## Homo sapiens HSPC152 (Multifunctional methyltransferase subunit TRM112-like protein) [A0A024R565]

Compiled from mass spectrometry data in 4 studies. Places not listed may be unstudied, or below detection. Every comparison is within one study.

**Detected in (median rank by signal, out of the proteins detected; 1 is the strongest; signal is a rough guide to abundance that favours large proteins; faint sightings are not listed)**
coronary artery smooth muscle cells [#1900 of 3600 (2 studies, 1800 to 2100)]
T24 cells [#2600 of 5700 (1 study)]

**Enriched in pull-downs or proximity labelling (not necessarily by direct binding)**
anti-FLAG (FLAG-TCF7L1) pull-down vs IgG control [chromatin immunoprecipitates from doxycycline-induced human H9-TCF7L1 embryonic stem cells]: 7.5× (n=3)